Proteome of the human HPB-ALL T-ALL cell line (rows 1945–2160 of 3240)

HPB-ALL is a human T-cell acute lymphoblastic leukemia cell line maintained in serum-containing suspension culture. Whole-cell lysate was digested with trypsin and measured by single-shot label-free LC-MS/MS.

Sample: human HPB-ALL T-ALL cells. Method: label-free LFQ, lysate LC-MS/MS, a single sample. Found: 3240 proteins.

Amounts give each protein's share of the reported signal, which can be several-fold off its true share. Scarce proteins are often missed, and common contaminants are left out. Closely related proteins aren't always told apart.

1945. OCIAD1 – OCIA domain-containing protein 1 [Q9NX40]; 32 ppm
1946. NIFK – MKI67 FHA domain-interacting nucleolar phosphoprotein [Q9BYG3]; 32 ppm
1947. REPS1/REPS2 – RalBP1-associated Eps domain-containing protein 1 [Q96D71]; 32 ppm
1948. ATP6V1D – V-type proton ATPase subunit D [Q9Y5K8]; 32 ppm
1949. BAX – Apoptosis regulator BAX [Q07812]; 32 ppm
1950. PITHD1 – PITH domain-containing protein 1 [Q9GZP4]; 32 ppm
1951. CYC1 – Cytochrome c1, heme protein, mitochondrial [P08574]; 32 ppm
1952. BCKDHA – 2-oxoisovalerate dehydrogenase subunit alpha, mitochondrial [P12694]; 32 ppm
1953. POLR1C – DNA-directed RNA polymerases I and III subunit RPAC1 [O15160]; 31 ppm
1954. COPS7B – COP9 signalosome complex subunit 7b [Q9H9Q2]; 31 ppm
1955. AHCTF1 – Protein ELYS [Q8WYP5]; 31 ppm
1956. SEC11A – Signal peptidase complex catalytic subunit SEC11A [P67812]; 31 ppm
1957. ABRACL – Costars family protein ABRACL [Q9P1F3]; 31 ppm
1958. MAK16 – Protein MAK16 homolog [Q9BXY0]; 31 ppm
1959. NELFCD – Negative elongation factor C/D [Q8IXH7]; 31 ppm
1960. NDUFA9 – NADH dehydrogenase [ubiquinone] 1 alpha subcomplex subunit 9, mitochondrial [Q16795]; 31 ppm
1961. FAM111B – Serine protease FAM111B [Q6SJ93]; 31 ppm
1962. MBD3 – Methyl-CpG-binding domain protein 3 [O95983]; 31 ppm
1963. PYGL – Glycogen phosphorylase, liver form [P06737]; 31 ppm
1964. UQCRFS1/UQCRFS1P1 – Cytochrome b-c1 complex subunit Rieske, mitochondrial [P47985]; 31 ppm
1965. ASRGL1 – Isoaspartyl peptidase/L-asparaginase [Q7L266]; 31 ppm
1966. GUK1 – Guanylate kinase [Q16774]; 31 ppm
1967. BAZ1A – Bromodomain adjacent to zinc finger domain protein 1A [Q9NRL2]; 31 ppm
1968. BRD4 – Bromodomain-containing protein 4 [O60885]; 31 ppm
1969. TMX3 – Protein disulfide-isomerase TMX3 [Q96JJ7]; 31 ppm
1970. ATP6V1C1 – V-type proton ATPase subunit C 1 [P21283]; 31 ppm
1971. SNAP29 – Synaptosomal-associated protein 29 [O95721]; 31 ppm
1972. CSNK1A1/CSNK1A1L – Casein kinase I isoform alpha [P48729]; 31 ppm
1973. LIN7C/LIN7A/LIN7B – Protein lin-7 homolog C [Q9NUP9]; 31 ppm
1974. NCAPD3 – Condensin-2 complex subunit D3 [P42695]; 31 ppm
1975. ACAP1 – Arf-GAP with coiled-coil, ANK repeat and PH domain-containing protein 1 [Q15027]; 31 ppm
1976. EXOSC4 – Exosome complex component RRP41 [Q9NPD3]; 31 ppm
1977. POLR2I – DNA-directed RNA polymerase II subunit RPB9 [P36954]; 30 ppm
1978. DNAJC11 – DnaJ homolog subfamily C member 11 [Q9NVH1]; 30 ppm
1979. ECHDC1 – Ethylmalonyl-CoA decarboxylase [Q9NTX5]; 30 ppm
1980. GABPA – GA-binding protein alpha chain [Q06546]; 30 ppm
1981. SKIC3 – Superkiller complex protein 3 [Q6PGP7]; 30 ppm
1982. ZCCHC3 – Zinc finger CCHC domain-containing protein 3 [Q9NUD5]; 30 ppm
1983. PAF1 – RNA polymerase II-associated factor 1 homolog [Q8N7H5]; 30 ppm
1984. AAGAB – Alpha- and gamma-adaptin-binding protein p34 [Q6PD74]; 30 ppm
1985. VPS28 – Vacuolar protein sorting-associated protein 28 homolog [Q9UK41]; 30 ppm
1986. KAT7 – Histone acetyltransferase KAT7 [O95251]; 30 ppm
1987. AARSD1 – Alanyl-tRNA editing protein Aarsd1 [Q9BTE6]; 30 ppm
1988. FNTA – Protein farnesyltransferase/geranylgeranyltransferase type-1 subunit alpha [P49354]; 30 ppm
1989. CHD1L – Chromodomain-helicase-DNA-binding protein 1-like [Q86WJ1]; 30 ppm
1990. EMG1 – Ribosomal RNA small subunit methyltransferase NEP1 [Q92979]; 30 ppm
1991. LZIC – Protein LZIC [Q8WZA0]; 30 ppm
1992. DAXX – Death domain-associated protein 6 [Q9UER7]; 30 ppm
1993. EMD – Emerin [P50402]; 30 ppm
1994. GMDS – GDP-mannose 4,6 dehydratase [O60547]; 30 ppm
1995. WNK1/WNK4 – Serine/threonine-protein kinase WNK1 [Q9H4A3]; 30 ppm
1996. ARL1 – ADP-ribosylation factor-like protein 1 [P40616]; 30 ppm
1997. AGFG1 – Arf-GAP domain and FG repeat-containing protein 1 [P52594]; 30 ppm
1998. DCTD – Deoxycytidylate deaminase [P32321]; 30 ppm
1999. MSH2 – DNA mismatch repair protein Msh2 [P43246]; 30 ppm
2000. PCID2 – PCI domain-containing protein 2 [Q5JVF3]; 30 ppm
2001. GIGYF2 – GRB10-interacting GYF protein 2 [Q6Y7W6]; 30 ppm
2002. GPKOW – G-patch domain and KOW motifs-containing protein [Q92917]; 30 ppm
2003. MCRIP1 – Mapk-regulated corepressor-interacting protein 1 [C9JLW8]; 30 ppm
2004. TBL2 – Transducin beta-like protein 2 [Q9Y4P3]; 30 ppm
2005. RAP2B/RAP2A – Ras-related protein Rap-2b [P61225]; 30 ppm
2006. CFAP20 – Cilia- and flagella-associated protein 20 [Q9Y6A4]; 30 ppm
2007. RAB35 – Ras-related protein Rab-35 [Q15286]; 30 ppm
2008. SCAF11 – Protein SCAF11 [Q99590]; 29 ppm
2009. CLPX – ATP-dependent clpX-like chaperone, mitochondrial [O76031]; 29 ppm
2010. AGL – Glycogen debranching enzyme [P35573]; 29 ppm
2011. PPME1 – Protein phosphatase methylesterase 1 [Q9Y570]; 29 ppm
2012. EDC3 – Enhancer of mRNA-decapping protein 3 [Q96F86]; 29 ppm
2013. CR2 – Complement receptor type 2 [P20023]; 29 ppm
2014. ESF1 – ESF1 homolog [Q9H501]; 29 ppm
2015. ERLIN1 – Erlin-1 [O75477]; 29 ppm
2016. RBMX2 – RNA-binding motif protein, X-linked 2 [Q9Y388]; 29 ppm
2017. SCYL2 – SCY1-like protein 2 [Q6P3W7]; 29 ppm
2018. PUS1 – Pseudouridylate synthase 1 homolog [Q9Y606]; 29 ppm
2019. EHMT1 – Histone-lysine N-methyltransferase EHMT1 [Q9H9B1]; 29 ppm
2020. KIF15 – Kinesin-like protein KIF15 [Q9NS87]; 29 ppm
2021. WDR3 – WD repeat-containing protein 3 [Q9UNX4]; 29 ppm
2022. MAP1S – Microtubule-associated protein 1S [Q66K74]; 29 ppm
2023. DCTN4 – Dynactin subunit 4 [Q9UJW0]; 29 ppm
2024. PTDSS1 – Phosphatidylserine synthase 1 [P48651]; 29 ppm
2025. ADISSP – Adipose-secreted signaling protein [Q9GZN8]; 29 ppm
2026. MAP4K4 – Mitogen-activated protein kinase kinase kinase kinase 4 [O95819]; 29 ppm
2027. MRI1 – Methylthioribose-1-phosphate isomerase [Q9BV20]; 29 ppm
2028. WDR76 – WD repeat-containing protein 76 [Q9H967]; 29 ppm
2029. MYO1G – Unconventional myosin-Ig [B0I1T2]; 29 ppm
2030. AURKB – Aurora kinase B [Q96GD4]; 28 ppm
2031. MEPCE – 7SK snRNA methylphosphate capping enzyme [Q7L2J0]; 28 ppm
2032. GNL1 – Guanine nucleotide-binding protein-like 1 [P36915]; 28 ppm
2033. UPF2 – Regulator of nonsense transcripts 2 [Q9HAU5]; 28 ppm
2034. LAMTOR5 – Ragulator complex protein LAMTOR5 [O43504]; 28 ppm
2035. NAPG – Gamma-soluble NSF attachment protein [Q99747]; 28 ppm
2036. GINS1 – DNA replication complex GINS protein PSF1 [Q14691]; 28 ppm
2037. POFUT1 – GDP-fucose protein O-fucosyltransferase 1 [Q9H488]; 28 ppm
2038. RBBP5 – Retinoblastoma-binding protein 5 [Q15291]; 28 ppm
2039. NFYC – Nuclear transcription factor Y subunit gamma [Q13952]; 28 ppm
2040. UBASH3B – Ubiquitin-associated and SH3 domain-containing protein B [Q8TF42]; 28 ppm
2041. FKBP15 – FK506-binding protein 15 [Q5T1M5]; 28 ppm
2042. GTF3C3 – General transcription factor 3C polypeptide 3 [Q9Y5Q9]; 28 ppm
2043. NKRF – NF-kappa-B-repressing factor [O15226]; 28 ppm
2044. NOP14 – Nucleolar protein 14 [P78316]; 28 ppm
2045. ARL8A – ADP-ribosylation factor-like protein 8A [Q96BM9]; 28 ppm
2046. SPCS3 – Signal peptidase complex subunit 3 [P61009]; 28 ppm
2047. SPAG9/MAPK8IP3 – C-Jun-amino-terminal kinase-interacting protein 4 [O60271]; 28 ppm
2048. CUL2 – Cullin-2 [Q13617]; 28 ppm
2049. PTCD3 – Small ribosomal subunit protein mS39 [Q96EY7]; 28 ppm
2050. PDXP – Chronophin [Q96GD0]; 28 ppm
2051. AK6 – Adenylate kinase isoenzyme 6 [Q9Y3D8]; 28 ppm
2052. COASY – Bifunctional coenzyme A synthase [Q13057]; 28 ppm
2053. ATP6V1H – V-type proton ATPase subunit H [Q9UI12]; 28 ppm
2054. PIN4 – Peptidyl-prolyl cis-trans isomerase NIMA-interacting 4 [Q9Y237]; 28 ppm
2055. BOD1L1/BOD1 – Biorientation of chromosomes in cell division protein 1-like 1 [Q8NFC6]; 28 ppm
2056. ARMC6 – Armadillo repeat-containing protein 6 [Q6NXE6]; 28 ppm
2057. MTX2 – Metaxin-2 [O75431]; 28 ppm
2058. FAH – Fumarylacetoacetase [P16930]; 28 ppm
2059. CD2BP2 – CD2 antigen cytoplasmic tail-binding protein 2 [O95400]; 27 ppm
2060. PTPN2 – Tyrosine-protein phosphatase non-receptor type 2 [P17706]; 27 ppm
2061. NOL11 – Nucleolar protein 11 [Q9H8H0]; 27 ppm
2062. RRP9 – U3 small nucleolar RNA-interacting protein 2 [O43818]; 27 ppm
2063. UAP1 – UDP-N-acetylhexosamine pyrophosphorylase [Q16222]; 27 ppm
2064. CD44 – CD44 antigen [P16070]; 27 ppm
2065. EED – Polycomb protein EED [O75530]; 27 ppm
2066. UNC13D – Protein unc-13 homolog D [Q70J99]; 27 ppm
2067. ZNF512 – Zinc finger protein 512 [Q96ME7]; 27 ppm
2068. ETS1/ETS2 – Protein C-ets-1 [P14921]; 27 ppm
2069. SYPL1 – Synaptophysin-like protein 1 [Q16563]; 27 ppm
2070. DHX38 – Pre-mRNA-splicing factor ATP-dependent RNA helicase PRP16 [Q92620]; 27 ppm
2071. ARFGAP2 – ADP-ribosylation factor GTPase-activating protein 2 [Q8N6H7]; 27 ppm
2072. NFYA – Nuclear transcription factor Y subunit alpha [P23511]; 27 ppm
2073. UTP18 – U3 small nucleolar RNA-associated protein 18 homolog [Q9Y5J1]; 27 ppm
2074. TFIP11 – Tuftelin-interacting protein 11 [Q9UBB9]; 27 ppm
2075. PPAN – Suppressor of SWI4 1 homolog [Q9NQ55]; 27 ppm
2076. ADD1 – Alpha-adducin [P35611]; 27 ppm
2077. TRIM24 – Transcription intermediary factor 1-alpha [O15164]; 27 ppm
2078. ERGIC1 – Endoplasmic reticulum-Golgi intermediate compartment protein 1 [Q969X5]; 27 ppm
2079. NAA35 – N-alpha-acetyltransferase 35, NatC auxiliary subunit [Q5VZE5]; 27 ppm
2080. RNF2 – E3 ubiquitin-protein ligase RING2 [Q99496]; 27 ppm
2081. NUDT3 – Diphosphoinositol polyphosphate phosphohydrolase 1 [O95989]; 27 ppm
2082. PRIM1 – DNA primase small subunit [P49642]; 27 ppm
2083. FAM114A2 – Protein FAM114A2 [Q9NRY5]; 27 ppm
2084. GON7 – EKC/KEOPS complex subunit GON7 [Q9BXV9]; 27 ppm
2085. EZH2 – Histone-lysine N-methyltransferase EZH2 [Q15910]; 27 ppm
2086. CAB39 – Calcium-binding protein 39 [Q9Y376]; 27 ppm
2087. UGDH – UDP-glucose 6-dehydrogenase [O60701]; 27 ppm
2088. ZMYM2 – Zinc finger MYM-type protein 2 [Q9UBW7]; 27 ppm
2089. PPP2R5C – Serine/threonine-protein phosphatase 2A 56 kDa regulatory subunit gamma isoform [Q13362]; 27 ppm
2090. NBN – Nibrin [O60934]; 27 ppm
2091. PWP2 – Periodic tryptophan protein 2 homolog [Q15269]; 27 ppm
2092. SNF8 – Vacuolar-sorting protein SNF8 [Q96H20]; 27 ppm
2093. PPP3CA – Protein phosphatase 3 catalytic subunit alpha [Q08209]; 27 ppm
2094. DDX49 – Probable ATP-dependent RNA helicase DDX49 [Q9Y6V7]; 27 ppm
2095. PARN – Poly(A)-specific ribonuclease PARN [O95453]; 27 ppm
2096. ISG15 – Ubiquitin-like protein ISG15 [P05161]; 26 ppm
2097. MTA1 – Metastasis-associated protein MTA1 [Q13330]; 26 ppm
2098. LYPLA2 – Acyl-protein thioesterase 2 [O95372]; 26 ppm
2099. STK24 – Serine/threonine-protein kinase 24 [Q9Y6E0]; 26 ppm
2100. RUNX3 – Runt-related transcription factor 3 [Q13761]; 26 ppm
2101. SAP30BP – SAP30-binding protein [Q9UHR5]; 26 ppm
2102. EXOSC5 – Exosome complex component RRP46 [Q9NQT4]; 26 ppm
2103. MRE11 – Double-strand break repair protein MRE11 [P49959]; 26 ppm
2104. CDK9 – Cyclin-dependent kinase 9 [P50750]; 26 ppm
2105. FGD3 – FYVE, RhoGEF and PH domain-containing protein 3 [Q5JSP0]; 26 ppm
2106. NUDT19 – Acyl-coenzyme A diphosphatase NUDT19 [A8MXV4]; 26 ppm
2107. NOL10 – Nucleolar protein 10 [Q9BSC4]; 26 ppm
2108. TSG101 – Tumor susceptibility gene 101 protein [Q99816]; 26 ppm
2109. TXLNG – Gamma-taxilin [Q9NUQ3]; 26 ppm
2110. APIP – Methylthioribulose-1-phosphate dehydratase [Q96GX9]; 26 ppm
2111. COLGALT1 – Procollagen galactosyltransferase 1 [Q8NBJ5]; 26 ppm
2112. IDI1/IDI2 – Isopentenyl-diphosphate Delta-isomerase 1 [Q13907]; 26 ppm
2113. GNA13 – Guanine nucleotide-binding protein subunit alpha-13 [Q14344]; 26 ppm
2114. EXOSC8 – Exosome complex component RRP43 [Q96B26]; 26 ppm
2115. IREB2 – Iron-responsive element-binding protein 2 [P48200]; 26 ppm
2116. DDI2/DDI1 – Protein DDI1 homolog 2 [Q5TDH0]; 26 ppm
2117. ARPP19 – cAMP-regulated phosphoprotein 19 [P56211]; 26 ppm
2118. GALNT7 – N-acetylgalactosaminyltransferase 7 [Q86SF2]; 26 ppm
2119. RER1 – Protein RER1 [O15258]; 26 ppm
2120. ARFIP1 – Arfaptin-1 [P53367]; 26 ppm
2121. EXOC4 – Exocyst complex component 4 [Q96A65]; 26 ppm
2122. CTSB – Cathepsin B [P07858]; 26 ppm
2123. RACGAP1 – Rac GTPase-activating protein 1 [Q9H0H5]; 26 ppm
2124. SNRNP27 – U4/U6.U5 small nuclear ribonucleoprotein 27 kDa protein [Q8WVK2]; 25 ppm
2125. BIRC5 – Baculoviral IAP repeat-containing protein 5 [O15392]; 25 ppm
2126. GET4 – Golgi to ER traffic protein 4 homolog [Q7L5D6]; 25 ppm
2127. ZCCHC8 – Zinc finger CCHC domain-containing protein 8 [Q6NZY4]; 25 ppm
2128. PCK2/PCK1 – Phosphoenolpyruvate carboxykinase [GTP], mitochondrial [Q16822]; 25 ppm
2129. DRG2 – Developmentally-regulated GTP-binding protein 2 [P55039]; 25 ppm
2130. MAP1A – Microtubule-associated protein 1A [P78559]; 25 ppm
2131. POLA2 – DNA polymerase alpha subunit B [Q14181]; 25 ppm
2132. HOOK3 – Protein Hook homolog 3 [Q86VS8]; 25 ppm
2133. USP1 – Ubiquitin carboxyl-terminal hydrolase 1 [O94782]; 25 ppm
2134. MRPL46 – Large ribosomal subunit protein mL46 [Q9H2W6]; 25 ppm
2135. GHITM – Growth hormone-inducible transmembrane protein [Q9H3K2]; 25 ppm
2136. KRR1 – KRR1 small subunit processome component homolog [Q13601]; 25 ppm
2137. HPF1 – Histone PARylation factor 1 [Q9NWY4]; 25 ppm
2138. ABCF3 – ATP-binding cassette sub-family F member 3 [Q9NUQ8]; 25 ppm
2139. TRIR – Telomerase RNA component interacting RNase [Q9BQ61]; 25 ppm
2140. RSRC2 – Arginine/serine-rich coiled-coil protein 2 [Q7L4I2]; 25 ppm
2141. EIF2B2 – Translation initiation factor eIF2B subunit beta [P49770]; 25 ppm
2142. DMAP1 – DNA methyltransferase 1-associated protein 1 [Q9NPF5]; 25 ppm
2143. DCUN1D1 – DCN1-like protein 1 [Q96GG9]; 25 ppm
2144. ARHGAP17 – Rho GTPase-activating protein 17 [Q68EM7]; 25 ppm
2145. LSM14B – Protein LSM14 homolog B [Q9BX40]; 25 ppm
2146. PRKACB – cAMP-dependent protein kinase catalytic subunit beta [P22694]; 25 ppm
2147. CREB1/CREM – Cyclic AMP-responsive element-binding protein 1 [P16220]; 25 ppm
2148. GCLC – Glutamate--cysteine ligase catalytic subunit [P48506]; 25 ppm
2149. TMED2 – Transmembrane emp24 domain-containing protein 2 [Q15363]; 25 ppm
2150. CNOT2 – CCR4-NOT transcription complex subunit 2 [Q9NZN8]; 25 ppm
2151. ZNF330 – Zinc finger protein 330 [Q9Y3S2]; 25 ppm
2152. DDX20 – Probable ATP-dependent RNA helicase DDX20 [Q9UHI6]; 25 ppm
2153. DNTT – DNA nucleotidylexotransferase [P04053]; 24 ppm
2154. RCN1 – Reticulocalbin-1 [Q15293]; 24 ppm
2155. RSBN1 – Lysine-specific demethylase 9 [Q5VWQ0]; 24 ppm
2156. SCAMP1 – Secretory carrier-associated membrane protein 1 [O15126]; 24 ppm
2157. BLVRB – Flavin reductase (NADPH) [P30043]; 24 ppm
2158. GINS3 – DNA replication complex GINS protein PSF3 [Q9BRX5]; 24 ppm
2159. SP1 – Transcription factor Sp1 [P08047]; 24 ppm
2160. PM20D2 – Xaa-Arg dipeptidase [Q8IYS1]; 24 ppm